FUT2 (Galactoside alpha-(1,2)-fucosyltransferase 2), Homo sapiens

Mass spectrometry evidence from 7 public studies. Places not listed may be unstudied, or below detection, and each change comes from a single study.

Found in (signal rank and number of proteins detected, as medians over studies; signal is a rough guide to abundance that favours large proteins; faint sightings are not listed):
- intestinal epithelial cell monolayers [no. 1900 of 5500 (1 study)]
- jejunal enteroids [no. 2400 of 6700 (1 study)]
- jejunal enterocytes [no. 2500 of 6200 (1 study)]
- enteroids [no. 2700 of 6300 (1 study)]
- esophagus [no. 2100 of 3400 (1 study)]
- bile duct [no. 3200 of 4600 (1 study)]
- pancreas [no. 4200 of 6200 (1 study)]

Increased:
- hepatocellular carcinoma vs intrahepatic cholangiocarcinoma on normal liver — fresh-frozen tumour tissue from patients with liver or bile duct cancers — 5-fold (n=6)

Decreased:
- day 15 of differentiation vs day 0, wild type — human LUHMES cells differentiated towards neurons in culture — 2.7-fold (n=3)
- squamous cell carcinoma vs adenocarcinoma — early-stage non-small cell lung cancer tumours — 1.4-fold (n=32)
- large cell carcinoma vs adenocarcinoma — early-stage non-small cell lung cancer tumours — 1.6-fold (n=22)